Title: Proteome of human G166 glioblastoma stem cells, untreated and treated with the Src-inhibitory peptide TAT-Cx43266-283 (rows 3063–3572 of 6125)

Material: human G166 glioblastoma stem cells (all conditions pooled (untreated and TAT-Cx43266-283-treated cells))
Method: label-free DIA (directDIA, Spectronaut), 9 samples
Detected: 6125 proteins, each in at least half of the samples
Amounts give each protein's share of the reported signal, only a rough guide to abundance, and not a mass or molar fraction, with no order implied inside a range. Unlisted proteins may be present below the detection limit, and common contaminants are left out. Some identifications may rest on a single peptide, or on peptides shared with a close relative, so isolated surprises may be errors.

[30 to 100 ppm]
ABCB10
ACOT9
ACTR8
ADAM10
ADAP1
AHCTF1
AKT1
ALG1
AMFR
ANKFN1
ARFIP2
ARHGAP35
ARHGAP5
ARHGEF12
ARHGEF40
ARSA
ARSB
AS3MT
ASL
ATAD1
ATRX
BBX
BCAT2
BCKDHA
BIN1
BOLA1
CASP6
CBFB
CCDC12
CCDC134
CCNE1
CD320
CD99L2
CDC26
CDK1
CDK5
CDO1
CEBPB
CENPH
CEP97
CERT1
CHD2
CHORDC1
CNEP1R1
CNOT3
COA6
COMMD6
COQ9
CRBN
CRYM-AS1
CSNK1D
CTBP2
CTNNBL1
CWF19L1
CYBC1
DCAF7
DDRGK1
DEGS1
DERPC
DHX57
DMAP1
DNAJB4
DNAJC19
DNTTIP2
DPCD
DPF2
DRAM2
EIF1B
ELP3
ERF
ETFDH
EXD2
EXT2
FADD
FAM8A1
FBXL20
FKBP14
FTSJ1
GADD45GIP1
GATC
GEMIN7
GINS4
GLRX5
GM2A
GMPR
GMPS
GNG5
GNPDA1
GNS
GOLGA2
GOLM1
GOLM2
GON7
GPT2
HDDC2
HEATR3
HMBS
HMCES
HSDL1
HYPK
IFT27
IGFBP2
IL13RA2
IL1RAP
IMMT
INPPL1
INTS1
INTS10
INTS5
IPO13
IRF9
JAM3
KATNAL1
KIF13A
KIF2A
LCLAT1
LIPA
LONP1
LSM14A
MAP1LC3A
MCC
MDC1
MDK
MED11
MED15
MED20
METTL1
METTL14
MFN1
MICAL1
MICALL1
MLLT1
MORF4L1
MPC2
MRPL20
MRPL32
MRPL55
MRPS14
MYL6B
NADK
NCAPG2
NCBP2AS2
NCBP3
NCOR2
NFXL1
NIP7
NOC3L
NOP14
NOP2
NRBF2
NRF1
NSA2
NSUN4
NUDT8
NUP35
PCBD2
PCYT2
PGPEP1
PHF23
PHKB
PMM2
POLR2G
POLR2I
POLR3A
PPM1F
PPP2R5C
PPP2R5D
PPWD1
PRKAA2
PRTFDC1
PSMD1
PSMD11
PTPRF
PYCR3
QRICH2
RAB33B
RAB9A
RASSF2
RBBP5
RBM15B
RBM22
RBM27
RBM5
RHBDD2
RHOBTB1/RHOBTB2
RIDA
RIF1
RILPL1
RNF25
RO60
RTCA
RXRA
SCFD2
SCO1
SDF2
SDF2L1
SEC24A
SELENOT
SERINC5
SERPINB9
SETDB1
SGSH
SH3BP4
SH3KBP1
SLC41A3
SMG9
SMYD5
SNF8
SNX7
SPATS2
SPTLC2
SQLE
SRCAP
SRRT
STAU2
STIM1
STK3
STK4
STX6
TAF10
TASOR
THYN1
TMED8
TMEM201
TMEM214
TRAM1
TRAPPC1
TRIP11
TTF2
TXN2
UBXN6
USP24
UTP6
UTRN
VPS11
WDR33
WDR41
WDR55
WDR75
WDR76
WWTR1
XPNPEP1
YPEL5
YTHDC1
ZC3H4
ZFYVE19
ZWILCH

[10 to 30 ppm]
AAR2
ABR
ABRAXAS2
ADAM17
ADAM9
ADGRA3
AGFG1
AK6
AKAP9
AKR1C3
ANKFY1
AP2M1
APP
ARFGAP2
ARK2N
ARL2BP
ARLN
ARPC5
ARSL
ATG13
ATG5
AVEN
BCKDK
BCL7B
BICD1
BOP1
BORCS5
BTF3L4
BTN3A3/BTN3A1/BTN3A2
C9orf78
CACNA2D1
CAP1
CAPG
CCDC137
CCDC90B
CCNB1
CD99
CDC42BPA
CDCP1
CENPX
CEP85
CERS5
CHCHD6
CHN1
CHUK
CMSS1
CNN3
CNOT6
COMMD10
COMMD5
COMMD7
COMTD1
COX11
CPSF4
CRELD1
CRK
CRMP1
CTH
CUEDC1
CUL4A
CUL4B
CXXC1
DCAF13
DCP1A
DHRS1
DLGAP4
DLGAP5
DNAJC10
DNLZ
DOCK1
DPYSL4
EARS2
EDC3
EDEM3
EEF1D
ELP6
ERAL1
ERCC6L
F8A1
FADS1
FAM169A
FAM91A1
FASTKD5
FAT1
FOXK1
GCA
GCDH
GFM2
GGT7
GHDC
GLMN
GMPR2
GNAI1
GPATCH11
GPC1
GRK2
GSKIP
GTF2H3
GTF3C3
HECTD3
HSD17B11
HUWE1
IFIT5
IKBKG
IMPDH1
INPP1
INTS13
INTS8
IQGAP2
ITPRIP
KATNB1
KIAA1143
KIF20A
KLHDC4
LGMN
LHFPL2
LIMD1
MAN1B1
MAP2K4
MAPRE3
MBD3
MBIP
ME3
MECR
MED4
METTL26
Mgu
MIA3
MMGT1
MPHOSPH8
MRI1
MRPL28
MRPL4
MRPL47
MRPL51
MTMR6
MYD88
MYO9B
NAA40
NDUFB7
NDUFB8
NEBL
NECTIN3
NOL10
NUP85
OGFOD3
ORC2
ORC3
ORC5
OSBPL2
OTUD4
OTUD7B
P4HA1
PANK2
PARS2
PATL1
PCIF1
PCYOX1
PDE6D
PDIA5
PDZD11
PFKFB3
PFKP
PHACTR4
PHF1
PHF2
PHKG2
PLGRKT
PNKP
POLE4
POMGNT2
PPFIA1
PPP4R1
PPT1
PRKAR1B
PRMT3
PRNP
PSMC5
PSMG3
PTCD1
PTTG1/PTTG2
PTTG1IP
PXMP4
QSOX2
R3HCC1
RAB27A
RAB29
RAB34
RBM10
RBM28
RDH10
RFC2
RHOT2
RIOK1
RNF181
RPF2
RPL39/RPL39P5
SAP130
SCRN3
SDC1
SEL1L
SESN3
SFXN4
SGPL1
SHOC2
SHPK
SLC16A1
SLC25A19
SLC31A1
SLC38A2
SNX11
SOX21
SPC25
SPECC1L
SRP72
SRPRA
STUB1
STX5
STX8
TAB2
TAF9/TAF9B
TARBP2
TARS2
TFB2M
THOC1
TIMMDC1
TIPIN
TLK2
TMBIM6
TMED4
TMEM11
TMEM126A
TMEM161A
TMEM256
TMEM40
TMEM50A
TMEM63B
TMPPE
TMSB15A/TMSB15B
TOR3A
TRIM26
TRIP4
TRUB1
TSC22D2
TSC22D4
TTC19
TUBGCP3
UBAP1
UBE4A
UBFD1
UBP1
UPF3B
USP14
UTP14A
UVSSA
VCPIP1
VMP1
VPS26C
WDR13
WDR70
XPO4
ZFAND6
ZNF593